Pseudomonas aeruginosa Putative Type II secretory pathway protein (PA14_66580) [A0A0H2ZID1]

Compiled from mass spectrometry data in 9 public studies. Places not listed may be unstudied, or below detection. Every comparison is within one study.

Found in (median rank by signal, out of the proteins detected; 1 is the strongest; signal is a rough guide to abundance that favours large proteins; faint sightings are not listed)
• cultured cells  rank 760 of 2500 (8 studies, middle half 430 to 890)
• pellicle biofilm  rank 1000 of 1800 (1 study)

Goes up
• nutrient-replete growth vs 48 h nitrogen starvation [Pseudomonas aeruginosa UCBPP-PA14 cells in MOPS minimal medium]: 2.1x (n=4)
• 3 h vs 1 h of growth [Pseudomonas aeruginosa PA14 liquid cultures]: 1.7x (n=4)